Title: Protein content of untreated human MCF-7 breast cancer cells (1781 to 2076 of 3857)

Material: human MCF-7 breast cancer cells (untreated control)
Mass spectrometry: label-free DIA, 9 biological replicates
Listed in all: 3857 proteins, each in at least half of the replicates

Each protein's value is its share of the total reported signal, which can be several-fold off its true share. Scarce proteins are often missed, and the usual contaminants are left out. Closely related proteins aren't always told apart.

Rank	Gene name	Protein name	Abundance (ppm)
1781	GMPR2	GMP reductase 2	64
1782	LLGL2	LLGL scribble cell polarity complex component 2	64
1783	BOLA1	BolA-like protein 1	64
1784	SART3	Spliceosome associated factor 3, U4/U6 recycling protein	64
1785	MRPS22	Small ribosomal subunit protein mS22	64
1786	WBP11	WW domain-binding protein 11	64
1787	TBL2	Transducin beta-like protein 2	64
1788	PCYT2	Ethanolamine-phosphate cytidylyltransferase	63
1789	SETD3	Actin-histidine N-methyltransferase	63
1790	SAMM50	Sorting and assembly machinery component 50 homolog	63
1791	RABEP2	Rab GTPase-binding effector protein 2	63
1792	KGD4	Alpha-ketoglutarate dehydrogenase component 4	63
1793	ATP6V1G1	V-type proton ATPase subunit G 1	63
1794	CISD1	CDGSH iron-sulfur domain-containing protein 1	63
1795	ITGAV	Integrin alpha-V	63
1796	HDDC2	5'-deoxynucleotidase HDDC2	63
1797	UBE2O	(E3-independent) E2 ubiquitin-conjugating enzyme	63
1798	FAM98A	Protein FAM98A	63
1799	LRPAP1	Alpha-2-macroglobulin receptor-associated protein	63
1800	MRPL50	Large ribosomal subunit protein mL50	63
1801	ERLIN1	Erlin-1	63
1802	LSM14A	Protein LSM14 homolog A	63
1803	NLN	Neurolysin, mitochondrial	63
1804	CCDC124	Coiled-coil domain-containing protein 124	63
1805	THOC3	THO complex subunit 3	63
1806	IDH3G	Isocitrate dehydrogenase [NAD] subunit gamma, mitochondrial	63
1807	PWP1	Periodic tryptophan protein 1 homolog	63
1808	ZNRD2	Protein ZNRD2	62
1809	LRRFIP1	Leucine-rich repeat flightless-interacting protein 1	62
1810	CORO7	Coronin-7	62
1811	FAM50A	Protein FAM50A	62
1812	KLC4	Kinesin light chain 4	62
1813	FADS2	Acyl-CoA 6-desaturase	62
1814	EMC7	Endoplasmic reticulum membrane protein complex subunit 7	62
1815	FAM83H	Protein FAM83H	62
1816	NTMT1	N-terminal Xaa-Pro-Lys N-methyltransferase 1	62
1817	MAGT1	Dolichyl-diphosphooligosaccharide--protein glycosyltransferase subunit MAGT1	62
1818	ACOT1	Acyl-coenzyme A thioesterase 1	62
1819	FLYWCH2	FLYWCH family member 2	62
1820	STK26	Serine/threonine-protein kinase 26	62
1821	YIPF4	Protein YIPF4	62
1822	GSKIP	GSK3B-interacting protein	62
1823	RER1	Protein RER1	62
1824	MRPL24	Large ribosomal subunit protein uL24m	62
1825	AAGAB	Alpha- and gamma-adaptin-binding protein p34	62
1826	RBM17	Splicing factor 45	62
1827	STK39	STE20/SPS1-related proline-alanine-rich protein kinase	62
1828	PDLIM5	PDZ and LIM domain protein 5	62
1829	SSH3	Protein phosphatase Slingshot homolog 3	62
1830	RABL6	Rab-like protein 6	61
1831	ACSL1	Long-chain-fatty-acid--CoA ligase 1	61
1832	ACACA	Acetyl-CoA carboxylase 1	61
1833	LMAN1	Protein ERGIC-53	61
1834	CMAS	N-acylneuraminate cytidylyltransferase	61
1835	GDAP1	Ganglioside-induced differentiation-associated protein 1	61
1836	NMT1	Glycylpeptide N-tetradecanoyltransferase 1	61
1837	MRPL47	Large ribosomal subunit protein uL29m	61
1838	SYAP1	Synapse-associated protein 1	61
1839	MRPL43	Large ribosomal subunit protein mL43	61
1840	MRPS18B	Small ribosomal subunit protein mS40	61
1841	ASAH1	Acid ceramidase	61
1842	CRK	Adapter molecule crk	61
1843	CHMP2A	Charged multivesicular body protein 2a	61
1844	MKI67	Proliferation marker protein Ki-67	61
1845	RHBDD2	Rhomboid domain-containing protein 2	61
1846	DCTN5	Dynactin subunit 5	61
1847	TNKS1BP1	182 kDa tankyrase-1-binding protein	61
1848	KEAP1	Kelch-like ECH-associated protein 1	61
1849	MOB4	MOB-like protein phocein	61
1850	PPID	Peptidyl-prolyl cis-trans isomerase D	61
1851	FABP5	Fatty acid-binding protein 5	61
1852	VPS45	Vacuolar protein sorting-associated protein 45	60
1853	GDF15	Growth/differentiation factor 15	60
1854	CHTOP	Chromatin target of PRMT1 protein	60
1855	LBR	Delta(14)-sterol reductase LBR	60
1856	EPS15	Epidermal growth factor receptor substrate 15	60
1857	METAP1	Methionine aminopeptidase 1	60
1858	CYP51A1	Lanosterol 14-alpha demethylase	60
1859	AHCYL1	S-adenosylhomocysteine hydrolase-like protein 1	60
1860	COPS3	COP9 signalosome complex subunit 3	60
1861	SCAMP1	Secretory carrier-associated membrane protein 1	60
1862	BCAS2	Pre-mRNA-splicing factor SPF27	60
1863	TIGAR	Fructose-2,6-bisphosphatase TIGAR	60
1864	AP3M1	AP-3 complex subunit mu-1	60
1865	CYRIB	CYFIP-related Rac1 interactor B	60
1866	RFC2	Replication factor C subunit 2	60
1867	MAPT	Microtubule-associated protein tau	60
1868	COPS7A	COP9 signalosome complex subunit 7a	59
1869	VPS28	Vacuolar protein sorting-associated protein 28 homolog	59
1870	TIPRL	TIP41-like protein	59
1871	ARFGAP1	ADP-ribosylation factor GTPase-activating protein 1	59
1872	MRPL23	Large ribosomal subunit protein uL23m	59
1873	DRG2	Developmentally-regulated GTP-binding protein 2	59
1874	CIAO1	Probable cytosolic iron-sulfur protein assembly protein CIAO1	59
1875	CUL4A	Cullin-4A	59
1876	MRPL38	Large ribosomal subunit protein mL38	59
1877	ATAD3A	ATPase family AAA domain-containing protein 3A	59
1878	RRS1	Ribosome biogenesis regulatory protein homolog	59
1879	SMC2	Structural maintenance of chromosomes protein 2	59
1880	TRAF2	TNF receptor-associated factor 2	59
1881	SEC16A	Protein transport protein Sec16A	59
1882	BIRC6	Dual E2 ubiquitin-conjugating enzyme/E3 ubiquitin-protein ligase BIRC6	59
1883	UNG	Uracil-DNA glycosylase	59
1884	RCN1	Reticulocalbin-1	59
1885	PYCR3	Pyrroline-5-carboxylate reductase 3	59
1886	MB	Myoglobin	59
1887	NDUFS4	NADH dehydrogenase [ubiquinone] iron-sulfur protein 4, mitochondrial	58
1888	FHL1	Four and a half LIM domains protein 1	58
1889	STK24	Serine/threonine-protein kinase 24	58
1890	NCBP1	Nuclear cap-binding protein subunit 1	58
1891	RELA	Transcription factor p65	58
1892	SMARCC2	SWI/SNF complex subunit SMARCC2	58
1893	PXN	Paxillin	58
1894	CTSB	Cathepsin B	58
1895	PFKM	ATP-dependent 6-phosphofructokinase, muscle type	58
1896	TSPO	Translocator protein	58
1897	NAPG	Gamma-soluble NSF attachment protein	58
1898	NIP7	60S ribosome subunit biogenesis protein NIP7 homolog	58
1899	PNPO	Pyridoxine-5'-phosphate oxidase	58
1900	GTF2A2	Transcription initiation factor IIA subunit 2	58
1901	MRTO4	mRNA turnover protein 4 homolog	58
1902	NUDT4	Diphosphoinositol polyphosphate phosphohydrolase 2	58
1903	NOP58	Nucleolar protein 58	58
1904	PUS1	Pseudouridylate synthase 1 homolog	57
1905	LARP4	La-related protein 4	57
1906	NDUFS7	NADH dehydrogenase [ubiquinone] iron-sulfur protein 7, mitochondrial	57
1907	ZC3H14	Zinc finger CCCH domain-containing protein 14	57
1908	MRPL37	Large ribosomal subunit protein mL37	57
1909	CUL2	Cullin-2	57
1910	SRRM1	Serine/arginine repetitive matrix protein 1	57
1911	LCMT1	Leucine carboxyl methyltransferase 1	57
1912	SNF8	Vacuolar-sorting protein SNF8	57
1913	PPP6R3	Serine/threonine-protein phosphatase 6 regulatory subunit 3	57
1914	ALG5	Dolichyl-phosphate beta-glucosyltransferase	57
1915	HSDL1	Inactive hydroxysteroid dehydrogenase-like protein 1	57
1916	CZIB	CXXC motif containing zinc binding protein	57
1917	CHMP2B	Charged multivesicular body protein 2b	57
1918	CLPTM1L	Lipid scramblase CLPTM1L	57
1919	NOC2L	Nucleolar complex protein 2 homolog	57
1920	COLGALT1	Procollagen galactosyltransferase 1	57
1921	PTGES2	Prostaglandin E synthase 2	57
1922	MRPL49	Large ribosomal subunit protein mL49	57
1923	SAP30BP	SAP30-binding protein	57
1924	FLII	Protein flightless-1 homolog	57
1925	SMNDC1	Survival of motor neuron-related-splicing factor 30	57
1926	WDR55	WD repeat-containing protein 55	57
1927	SCO1	Protein SCO1 homolog, mitochondrial	57
1928	SLC44A2	Choline transporter-like protein 2	57
1929	EPS8L2	Epidermal growth factor receptor kinase substrate 8-like protein 2	57
1930	SQLE	Squalene monooxygenase	57
1931	SMTN	Smoothelin	57
1932	MRPS26	Small ribosomal subunit protein mS26	56
1933	LYPD3	Ly6/PLAUR domain-containing protein 3	56
1934	SERPINA3	Alpha-1-antichymotrypsin	56
1935	GBF1	Golgi-specific brefeldin A-resistance guanine nucleotide exchange factor 1	56
1936	L2HGDH	L-2-hydroxyglutarate dehydrogenase, mitochondrial	56
1937	AGK	Acylglycerol kinase, mitochondrial	56
1938	PPP1CC	Serine/threonine-protein phosphatase PP1-gamma catalytic subunit	56
1939	MRPS28	Small ribosomal subunit protein bS1m	56
1940	SLC27A2	Long-chain fatty acid transport protein 2	56
1941	NCSTN	Nicastrin	56
1942	SH3GLB2	Endophilin-B2	56
1943	ABHD14B	Putative protein-lysine deacylase ABHD14B	56
1944	GLB1	Beta-galactosidase	56
1945	COPS5	COP9 signalosome complex subunit 5	56
1946	CMC2	COX assembly mitochondrial protein 2 homolog	56
1947	FAF1	FAS-associated factor 1	56
1948	EMG1	Ribosomal RNA small subunit methyltransferase NEP1	56
1949	PICALM	Phosphatidylinositol-binding clathrin assembly protein	56
1950	UBA5	Ubiquitin-like modifier-activating enzyme 5	56
1951	CHMP4A	Charged multivesicular body protein 4a	56
1952	TMED5	Transmembrane emp24 domain-containing protein 5	56
1953	NDUFAB1	Acyl carrier protein, mitochondrial	56
1954	SGPL1	Sphingosine-1-phosphate lyase 1	55
1955	MRPS7	Small ribosomal subunit protein uS7m	55
1956	ATAD1	Outer mitochondrial transmembrane helix translocase	55
1957	GCLM	Glutamate--cysteine ligase regulatory subunit	55
1958	HCCS	Holocytochrome c-type synthase	55
1959	PML	Protein PML	55
1960	GMPPA	Mannose-1-phosphate guanylyltransferase regulatory subunit alpha	55
1961	DUSP3	Dual specificity protein phosphatase 3	55
1962	CSTF3	Cleavage stimulation factor subunit 3	55
1963	NDUFA8	NADH dehydrogenase [ubiquinone] 1 alpha subcomplex subunit 8	55
1964	CADM1	Cell adhesion molecule 1	55
1965	ATPAF1	ATP synthase mitochondrial F1 complex assembly factor 1	55
1966	MOCS2	Molybdopterin synthase sulfur carrier subunit	55
1967	TES	Testin	55
1968	PRKAG1	5'-AMP-activated protein kinase subunit gamma-1	55
1969	VKORC1L1	Vitamin K epoxide reductase complex subunit 1-like protein 1	55
1970	XPO7	Exportin-7	54
1971	ACAA1	3-ketoacyl-CoA thiolase, peroxisomal	54
1972	NDRG3	Protein NDRG3	54
1973	DCUN1D1	DCN1-like protein 1	54
1974	PDS5B	Sister chromatid cohesion protein PDS5 homolog B	54
1975	ASL	Argininosuccinate lyase	54
1976	NFYC	Nuclear transcription factor Y subunit gamma	54
1977	TIMM50	Mitochondrial import inner membrane translocase subunit TIM50	54
1978	MOV10	Helicase MOV-10	54
1979	CDC27	Cell division cycle protein 27 homolog	54
1980	XPNPEP1	Xaa-Pro aminopeptidase 1	54
1981	FECH	Ferrochelatase, mitochondrial	54
1982	NUP205	Nuclear pore complex protein Nup205	54
1983	FMC1	Protein FMC1 homolog	54
1984	DNASE2	Deoxyribonuclease-2-alpha	54
1985	AAMP	Angio-associated migratory cell protein	54
1986	LARP4B	La-related protein 4B	54
1987	ABCG2	Broad substrate specificity ATP-binding cassette transporter ABCG2	54
1988	PPP2R5C	Serine/threonine-protein phosphatase 2A 56 kDa regulatory subunit gamma isoform	54
1989	HSPA14	Heat shock 70 kDa protein 14	54
1990	AP3S1	AP-3 complex subunit sigma-1	54
1991	ARFIP1	Arfaptin-1	54
1992	SPAG7	Sperm-associated antigen 7	54
1993	MCAM	Cell surface glycoprotein MUC18	54
1994	OSBP	Oxysterol-binding protein 1	53
1995	SMU1	WD40 repeat-containing protein SMU1	53
1996	NDUFA9	NADH dehydrogenase [ubiquinone] 1 alpha subcomplex subunit 9, mitochondrial	53
1997	CKB	Creatine kinase B-type	53
1998	GOSR2	Golgi SNAP receptor complex member 2	53
1999	MAT2B	Methionine adenosyltransferase 2 subunit beta	53
2000	CFL2	Cofilin-2	53
2001	BCAS1	Breast carcinoma-amplified sequence 1	53
2002	PCNP	PEST proteolytic signal-containing nuclear protein	53
2003	BAIAP2	BAR/IMD domain-containing adapter protein 2	53
2004	ATP6V1B2	V-type proton ATPase subunit B, brain isoform	53
2005	LNPK	Endoplasmic reticulum junction formation protein lunapark	53
2006	ARHGEF1	Rho guanine nucleotide exchange factor 1	53
2007	UBR7	Putative E3 ubiquitin-protein ligase UBR7	53
2008	LRSAM1	E3 ubiquitin-protein ligase LRSAM1	53
2009	LYSMD2	LysM and putative peptidoglycan-binding domain-containing protein 2	53
2010	SPC24	Kinetochore protein Spc24	53
2011	KLC2	Kinesin light chain 2	52
2012	FDXR	NADPH:adrenodoxin oxidoreductase, mitochondrial	52
2013	CMC1	COX assembly mitochondrial protein homolog	52
2014	SART1	U4/U6.U5 tri-snRNP-associated protein 1	52
2015	RWDD1	RWD domain-containing protein 1	52
2016	NMI	N-myc-interactor	52
2017	DNM1L	Dynamin-1-like protein	52
2018	VMP1	Vacuole membrane protein 1	52
2019	PCLAF	PCNA-associated factor	52
2020	SMAP1	Stromal membrane-associated protein 1	52
2021	WDHD1	WD repeat and HMG-box DNA-binding protein 1	52
2022	IMPDH1	Inosine-5'-monophosphate dehydrogenase 1	52
2023	HDHD5	Haloacid dehalogenase-like hydrolase domain-containing 5	52
2024	PRPSAP2	Phosphoribosyl pyrophosphate synthase-associated protein 2	52
2025	CAPN2	Calpain-2 catalytic subunit	52
2026	COX17	Cytochrome c oxidase copper chaperone	52
2027	MRPL58	Large ribosomal subunit protein mL62	52
2028	FKBP9	Peptidyl-prolyl cis-trans isomerase FKBP9	52
2029	RABGGTB	Geranylgeranyl transferase type-2 subunit beta	52
2030	TSPYL1	Testis-specific Y-encoded-like protein 1	52
2031	KIFBP	KIF-binding protein	52
2032	MRPL18	Large ribosomal subunit protein uL18m	52
2033	CSTF1	Cleavage stimulation factor subunit 1	51
2034	PLSCR1	Phospholipid scramblase 1	51
2035	UHRF1	E3 ubiquitin-protein ligase UHRF1	51
2036	USP32	Ubiquitin carboxyl-terminal hydrolase 32	51
2037	MRPL46	Large ribosomal subunit protein mL46	51
2038	GPHN	Gephyrin	51
2039	NFU1	NFU1 iron-sulfur cluster scaffold homolog, mitochondrial	51
2040	MRPL22	Large ribosomal subunit protein uL22m	51
2041	MORF4L1	Mortality factor 4-like protein 1	51
2042	HNRNPLL	Heterogeneous nuclear ribonucleoprotein L-like	51
2043	ADAM10	Disintegrin and metalloproteinase domain-containing protein 10	51
2044	MAN2A1	Alpha-mannosidase 2	51
2045	POLDIP2	Polymerase delta-interacting protein 2	51
2046	GMDS	GDP-mannose 4,6 dehydratase	51
2047	NCAPD2	Condensin complex subunit 1	51
2048	UFL1	E3 UFM1-protein ligase 1	51
2049	SAFB	Scaffold attachment factor B1	51
2050	BNIP1	Vesicle transport protein SEC20	51
2051	CDK11B	Cyclin-dependent kinase 11B	51
2052	SLK	STE20-like serine/threonine-protein kinase	51
2053	CDC123	Translation initiation factor eIF2 assembly protein	50
2054	B2M	Beta-2-microglobulin	50
2055	NRCAM	Neuronal cell adhesion molecule	50
2056	MSMO1	Methylsterol monooxygenase 1	50
2057	GNL1	Guanine nucleotide-binding protein-like 1	50
2058	COMMD4	COMM domain-containing protein 4	50
2059	FAHD2A	Oxaloacetate tautomerase FAHD2A, mitochondrial	50
2060	ACBD3	Golgi resident protein GCP60	50
2061	TSG101	Tumor susceptibility gene 101 protein	50
2062	SCYL1	N-terminal kinase-like protein	50
2063	PBK	Lymphokine-activated killer T-cell-originated protein kinase	50
2064	AIFM2	Ferroptosis suppressor protein 1	50
2065	VAMP7	Vesicle-associated membrane protein 7	50
2066	NCDN	Neurochondrin	50
2067	EAPP	E2F-associated phosphoprotein	50
2068	ATP6V1E1	V-type proton ATPase subunit E 1	50
2069	DNAJB6	DnaJ homolog subfamily B member 6	50
2070	PPP4R2	Serine/threonine-protein phosphatase 4 regulatory subunit 2	50
2071	GRWD1	Glutamate-rich WD repeat-containing protein 1	50
2072	SLC35F6	Solute carrier family 35 member F6	49
2073	ELAC2	Zinc phosphodiesterase ELAC protein 2	49
2074	BUD31	Protein BUD31 homolog	49
2075	RCOR1	REST corepressor 1	49
2076	HLA-B	HLA class I histocompatibility antigen, B alpha chain	49